Protein shortage in chiasmata 1 ortholog (SHOC1), Homo sapiens

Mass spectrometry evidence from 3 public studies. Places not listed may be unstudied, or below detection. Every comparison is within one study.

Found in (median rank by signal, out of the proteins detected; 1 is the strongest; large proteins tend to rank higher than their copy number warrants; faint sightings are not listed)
iPSC-derived cardiomyocytes  no. 3400 of 6000 (1 study)
Flp-In T-REx 293 cells  no. 5000 of 8300 (1 study)

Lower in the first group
iPSC 201B7 vs parental dermal fibroblasts, in human induced pluripotent stem cells 201B7 vs human dermal fibroblasts HDF1388 in culture: 1.9-fold (n=3)